Sus scrofa XP_005652934.1 – UV excision repair protein RAD23 homolog A isoform X2

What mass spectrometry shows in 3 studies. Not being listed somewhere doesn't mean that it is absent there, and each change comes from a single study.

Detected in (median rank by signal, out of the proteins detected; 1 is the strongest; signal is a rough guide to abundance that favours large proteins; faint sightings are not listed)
• skeletal muscle (thigh)  no. 870 of 1700 (1 study)
• skeletal muscle (upper arm)  no. 850 of 1600 (1 study)
• skeletal muscle  no. 980 of 1800 (2 studies, 830 to 1100)
• muscle satellite cells  no. 1500 of 2700 (1 study)